Title: Plexin A1 (PLXNA1) in Chlorocebus sabaeus

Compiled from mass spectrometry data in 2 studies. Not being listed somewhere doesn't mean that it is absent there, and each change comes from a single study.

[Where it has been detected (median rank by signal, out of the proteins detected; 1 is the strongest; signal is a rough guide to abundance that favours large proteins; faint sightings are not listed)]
- Vero E6 cells [no. 2300 of 4000 (1 study)]
- Vero E6 cells (Chlorocebus sabaeus with Severe acute respiratory syndrome coronavirus 2) [no. 2900 of 4300 (1 study)]
- COS-7 cells [no. 4700 of 7900 (1 study)]